**DG O-36:3**

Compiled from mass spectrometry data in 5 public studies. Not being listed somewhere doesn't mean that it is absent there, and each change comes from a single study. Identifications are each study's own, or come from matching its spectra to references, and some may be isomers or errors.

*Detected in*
- skeletal muscle (Danio rerio) [1 study]
- A375 cells (Homo sapiens) [1 study]
- MIA PaCa-2 cells (Homo sapiens) [1 study]
- cerebral cortex (Mus musculus) [1 study]
- skeletal muscle (Mus musculus) [1 study]

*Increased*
- aged (112 weeks) vs young (8 weeks), in cerebral cortex of male C57BL/6J mice: 3.5× (n=5)
- ginseng total secondary saponins (200 mg/kg, 4 weeks) vs untreated, in myocardial ischemia model, in heart of male Sprague-Dawley rats: 1.9× (n=6)